# Homo sapiens MYL9 Myosin regulatory light polypeptide 9 (entries 1 to 212 of 638)

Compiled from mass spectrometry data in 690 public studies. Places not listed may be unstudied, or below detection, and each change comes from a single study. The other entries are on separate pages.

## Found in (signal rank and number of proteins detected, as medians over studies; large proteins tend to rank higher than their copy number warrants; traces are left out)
  temporal artery | rank 16 of 4200 (1 study)
  occipital artery | rank 19 of 4200 (1 study)
  femoral artery | rank 23 of 3600 (1 study)
  LX-2 cells | rank 34 of 7300 (2 studies, 21 to 47)
  urinary bladder | rank 30 of 4600 (1 study)
  blood outgrowth endothelial cells | rank 43 of 8300 (1 study)
  thoracic aorta | rank 39 of 6800 (1 study)
  endothelial colony forming cells | rank 44 of 8300 (1 study)
  cardiac endothelial cells | rank 55 of 8400 (1 study)
  colon submucosa/wall | rank 33 of 3000 (1 study)
  liver endothelial cells | rank 58 of 8400 (1 study)
  infrarenal aorta | rank 35 of 2300 (1 study)
  menstrual blood-derived mesenchymal stem cells | rank 28 of 1300 (1 study)
  lung endothelial cells | rank 82 of 8500 (1 study)
  intestinal organoid monolayers (Homo sapiens with microbial community) | rank 80 of 6300 (1 study)
  kidney endothelial cells | rank 100 of 8500 (1 study)
  prostate | rank 56 of 2500 (5 studies, 30 to 1000)
  brain endothelial cells | rank 110 of 8500 (1 study)
  coronary artery | rank 39 of 880 (1 study)
  aortic endothelial cells | rank 120 of 8600 (1 study)
  KURAMOCHI cells | rank 100 of 5100 (1 study)
  appendix | rank 67 of 2000 (1 study)
  carotid atherosclerotic plaque | rank 90 of 3000 (2 studies, 82 to 99)
  RCC4 cells | rank 160 of 6300 (1 study)
  liver metastasis | rank 160 of 7000 (1 study)
  LPS141 cells | rank 160 of 6600 (1 study)
  vertebra | rank 150 of 5700 (1 study)
  HPNE cells | rank 140 of 4900 (1 study)
  HFF-1 cells (Homo sapiens with Monkeypox virus) | rank 110 of 3000 (1 study)
  head and neck squamous cell carcinoma tumor | rank 210 of 9200 (1 study)
  uterosacral ligament | rank 65 of 870 (1 study)
  iPSC-derived astrocytes | rank 190 of 6900 (3 studies, 84 to 2700)
  iPSC-derived cardiomyocytes | rank 180 of 6000 (7 studies, 88 to 680)
  olfactory mucosa | rank 140 of 3300 (1 study)
  keratinocytes | rank 150 of 4400 (2 studies, 130 to 180)
  platelets | rank 130 of 3100 (7 studies, 48 to 830)
  IMR-90 cells | rank 200 of 7500 (1 study)
  colorectal tumor | rank 150 of 4000 (5 studies, 110 to 760)
  pelvis | rank 180 of 5400 (1 study)
  colon | rank 150 of 3500 (10 studies, middle half 72 to 770)
  paraganglioma | rank 150 of 3500 (1 study)
  HMy2.C1R cells | rank 240 of 7700 (1 study)
  NCI-H2030 cells | rank 230 of 6200 (1 study)
  outer foreskin | rank 74 of 600 (1 study)
  seminal vesicle | rank 130 of 1800 (1 study)
  H441 cells | rank 280 of 7700 (2 studies, 230 to 330)
  inner foreskin | rank 77 of 580 (1 study)
  blood platelets | rank 140 of 1900 (3 studies, 50 to 290)
  cardiac microtissue | rank 190 of 3300 (1 study)
  stratum corneum | rank 200 of 3500 (1 study)
  intermediate monocytes | rank 220 of 4100 (1 study)
  BJ-5ta cells | rank 280 of 6400 (1 study)
  iris | rank 180 of 2800 (1 study)
  cerebral arteries | rank 75 of 430 (1 study)
  colon organoids | rank 340 of 7500 (1 study)
  iPSC-derived cardiomyocyte differentiation culture | rank 260 of 4400 (1 study)
  iPSC-derived midbrain progenitor cells | rank 330 of 6700 (1 study)
  trophectoderm-like cells | rank 380 of 8600 (1 study)
  transplanted colon organoids | rank 280 of 4700 (1 study)
  lung adenocarcinoma | rank 290 of 4800 (2 studies, 150 to 420)
  pancreatic tumor stroma | rank 180 of 1900 (1 study)
  mural thrombus | rank 180 of 1700 (1 study)
  SW620 cells | rank 350 of 6700 (2 studies, 340 to 360)
  interventricular septum | rank 320 of 5400 (1 study)
  patient-derived tumoroids | rank 350 of 6600 (1 study)
  Burkitt lymphoma tumor | rank 300 of 4900 (1 study)
  dermis | rank 210 of 2300 (3 studies, 200 to 370)
  carotid artery | rank 160 of 1200 (2 studies, 160 to 170)
  glomeruli | rank 300 of 3800 (2 studies, 170 to 420)
  adrenal gland | rank 380 of 6300 (3 studies, 260 to 820)
  lung | rank 270 of 3100 (11 studies, middle half 150 to 340)
  white blood cells | rank 220 of 2100 (2 studies, 41 to 400)
  iPSC-derived astrocytes (Homo sapiens with JC polyomavirus) | rank 420 of 7600 (1 study)
  KM12 cells | rank 400 of 6700 (1 study)
  umbilical artery | rank 110 of 500 (1 study)
  duodenum | rank 190 of 1500 (1 study)
  SW480 cells | rank 420 of 6900 (3 studies, 400 to 5400)
  skull | rank 330 of 4200 (2 studies, 200 to 470)
  visceral adipose tissue | rank 250 of 2300 (3 studies, 91 to 970)
  colon mucosa | rank 320 of 3700 (4 studies, 44 to 1000)
  hESC-derived organoids | rank 450 of 7200 (1 study)
  colon goblet cells | rank 440 of 6800 (1 study)
  HFF-1 cells | rank 370 of 4700 (4 studies, 110 to 1200)
  DU145 cells | rank 430 of 6200 (2 studies, 81 to 780)
  HCT-15 cells | rank 420 of 5900 (2 studies, 230 to 610)
  bone marrow stromal stem cells | rank 330 of 3700 (1 study)
  dental pulp stem cells | rank 360 of 4400 (1 study)
  bile duct | rank 290 of 2800 (2 studies, 170 to 420)
  bone marrow-derived mesenchymal stromal cells | rank 150 of 650 (1 study)
  bone marrow mesenchymal progenitor cells | rank 350 of 3500 (1 study)
  ovary | rank 360 of 3600 (2 studies, 260 to 450)
  gastric tumor stroma | rank 240 of 1500 (1 study)
  EGI-1 cells | rank 460 of 5800 (1 study)
  fibroblastic foci | rank 270 of 2000 (2 studies, 260 to 290)
  Merkel cell carcinoma xenograft tumor (Homo sapiens with Mus musculus) | rank 650 of 11000 (1 study)
  thrombus | rank 300 of 2300 (1 study)
  skin fibroblasts | rank 420 of 4400 (7 studies, 78 to 1500)
  pancreatic tumor | rank 450 of 5100 (4 studies, 170 to 2200)
  skin | rank 310 of 2400 (12 studies, middle half 180 to 450)
  HT-29 cells | rank 590 of 8600 (2 studies, 240 to 940)
  Capan-2 cells | rank 460 of 4900 (1 study)
  WPMY-1 cells | rank 360 of 3100 (1 study)
  trigeminal ganglion | rank 310 of 2300 (1 study)
  thyroid | rank 290 of 1900 (3 studies, 180 to 540)
  blood | rank 380 of 3400 (1 study)
  brain microvascular endothelial cells | rank 460 of 4900 (3 studies, 390 to 4800)
  cardiac fibroblasts | rank 380 of 3200 (2 studies, 210 to 540)
  iPSC-derived cardiac cells | rank 550 of 6800 (1 study)
  anterior lens capsule | rank 500 of 5500 (1 study)
  coronary artery smooth muscle cells | rank 400 of 3600 (2 studies, 380 to 420)
  olfactory neuroepithelial cells | rank 370 of 2900 (1 study)
  mesenchymal stem cells | rank 400 of 3300 (3 studies, 150 to 600)
  muscle-tendon tissue | rank 380 of 3000 (1 study)
  dermal fibroblasts | rank 520 of 5300 (10 studies, middle half 290 to 980)
  rectal cancer | rank 450 of 4000 (1 study)
  HMC3 cells | rank 650 of 8100 (2 studies, 500 to 800)
  left atrium | rank 530 of 5300 (1 study)
  bone marrow stromal cells | rank 390 of 2800 (2 studies, 140 to 650)
  pelvis bone marrow | rank 550 of 5500 (1 study)
  astrocytes | rank 480 of 4000 (3 studies, 190 to 1100)
  mature scar | rank 290 of 1400 (1 study)
  Hs68 cells | rank 260 of 1200 (1 study)
  bone marrow mesenchymal stromal cells | rank 540 of 4800 (2 studies, 170 to 910)
  myocardium | rank 420 of 2800 (1 study)
  H1975 cells | rank 440 of 3000 (1 study)
  skin tumor | rank 640 of 6500 (1 study)
  lymph node | rank 360 of 2000 (1 study)
  intrahepatic cholangiocarcinoma cell lines | rank 420 of 2700 (1 study)
  right atrial appendage | rank 530 of 3900 (1 study)
  fibroblasts | rank 700 of 6800 (5 studies, 330 to 1700)
  HPAF-II cells | rank 600 of 4900 (1 study)
  medulloblastoma | rank 760 of 7700 (2 studies, 650 to 860)
  NCI-H1650 cells | rank 500 of 3300 (1 study)
  choroid plexus organoids | rank 690 of 6300 (1 study)
  intestine | rank 420 of 2400 (2 studies, 31 to 820)
  KM12SM cells | rank 720 of 6700 (1 study)
  breast | rank 430 of 2300 (6 studies, 120 to 3300)
  cultured adipocytes | rank 710 of 6000 (1 study)
  anus | rank 470 of 2600 (1 study)
  gingival fibroblasts (Homo sapiens with Human alphaherpesvirus 1) | rank 670 of 5200 (1 study)
  hepatic stellate cells | rank 740 of 6400 (1 study)
  peripheral blood mononuclear cells | rank 740 of 6300 (3 studies, 160 to 1900)
  ileum | rank 560 of 3500 (1 study)
  KGN cells | rank 610 of 4100 (3 studies, 90 to 920)
  left atrial appendage | rank 450 of 2200 (1 study)
  right atrium | rank 700 of 5200 (2 studies, 610 to 800)
  MRC-5 cells | rank 480 of 2400 (2 studies, 300 to 650)
  SaOS-2 cells | rank 720 of 5400 (2 studies)
  medulloblastoma tumor | rank 890 of 8300 (1 study)
  ARPE-19 cells | rank 800 of 6600 (2 studies, 200 to 1400)
  substantia nigra | rank 730 of 5200 (1 study)
  meninges | rank 530 of 2800 (2 studies, 160 to 900)
  cardiac organoids | rank 730 of 5200 (2 studies, 520 to 930)
  iPSC-derived myoblasts | rank 760 of 5700 (1 study)
  MIA PaCa-2 cells | rank 780 of 5800 (4 studies, 600 to 2800)
  BEAS-2B cells | rank 730 of 5100 (2 studies, 29 to 1400)
  glomerulus | rank 420 of 1600 (6 studies, 150 to 590)
  HFE145 cells | rank 510 of 2400 (1 study)
  breast tumor | rank 660 of 4100 (7 studies, 170 to 2100)
  adipose-derived stem cells | rank 580 of 3100 (1 study)
  spleen | rank 600 of 3200 (1 study)
  KM12C cells | rank 870 of 6800 (1 study)
  metastatic tumor | rank 490 of 2100 (1 study)
  lung tumor | rank 740 of 4700 (5 studies, 340 to 1800)
  HUVEC | rank 930 of 7500 (4 studies, 66 to 3900)
  HFFF2 cells | rank 880 of 6700 (1 study)
  abdominal aorta | rank 270 of 600 (1 study)
  mitral valve | rank 470 of 1900 (2 studies, 190 to 750)
  myotubes | rank 670 of 3700 (2 studies, 450 to 880)
  prostate cancer organoids | rank 930 of 7100 (1 study)
  aortic valve | rank 690 of 3800 (1 study)
  BE(2)-C cells | rank 960 of 7400 (1 study)
  lung fibroblasts on scaffold | rank 220 of 390 (1 study)
  LS174T cells | rank 880 of 6000 (1 study)
  PANC-1 and stellate cell co-culture | rank 530 of 2200 (1 study)
  pancreas | rank 760 of 4500 (4 studies, 480 to 1300)
  iPSC-derived cardioids | rank 770 of 4600 (1 study)
  articular chondrocytes | rank 720 of 4000 (2 studies, 480 to 960)
  SUM159PT cells | rank 850 of 5500 (3 studies, 250 to 3600)
  endometrium | rank 720 of 4000 (1 study)
  Hs 578T cells | rank 870 of 5600 (2 studies, 450 to 1300)
  leukocytes | rank 340 of 880 (1 study)
  coronary artery endothelial cells | rank 800 of 4700 (3 studies, 81 to 3100)
  subcutaneous adipose tissue | rank 650 of 3100 (4 studies, 260 to 1000)
  cytotrophoblast progenitor cells | rank 640 of 2900 (1 study)
  kidney tubular epithelial cells | rank 1200 of 9200 (1 study)
  liver | rank 850 of 4800 (15 studies, middle half 730 to 2000)
  neural progenitor cells | rank 850 of 4700 (2 studies, 780 to 910)
  ascending colon | rank 590 of 2300 (1 study)
  kidney tubules | rank 890 of 5000 (1 study)
  glioma stem cells | rank 1100 of 7000 (1 study)
  epithelial cells | rank 680 of 2900 (1 study)
  amniotic fluid cells | rank 670 of 2700 (1 study)
  pancreatic stellate cells | rank 660 of 2600 (2 studies, 330 to 990)
  placenta | rank 570 of 2000 (2 studies, 360 to 790)
  VL-17A cells | rank 1000 of 6100 (1 study)
  umbilical vein endothelial cells | rank 990 of 5900 (3 studies, 140 to 3100)
  Mast97 cells | rank 1200 of 8700 (1 study)
  bone marrow mesenchymal stem cells | rank 820 of 4000 (3 studies, 250 to 3500)
  outer annulus fibrosus | rank 510 of 1500 (1 study)
  oral squamous cell carcinoma | rank 890 of 4600 (1 study)
  induced hepatocytes | rank 1000 of 5900 (1 study)
  SW1463 cells | rank 1200 of 8600 (1 study)
  skull bone marrow | rank 880 of 4300 (1 study)
  left ventricle | rank 960 of 5000 (5 studies, 260 to 2200)
  jejunal mucosa | rank 1100 of 6400 (1 study)
  kidney | rank 750 of 3100 (8 studies, middle half 630 to 1100)
  esophagus | rank 1000 of 5800 (3 studies, 63 to 3200)
  colorectal adenoma | rank 990 of 5200 (2 studies, 920 to 1100)
  fibroblasts (Homo sapiens with Murine respirovirus) | rank 1200 of 7300 (1 study)
  HMEC-1 cells | rank 800 of 3300 (1 study)
  MAST109 cells | rank 1300 of 8700 (1 study)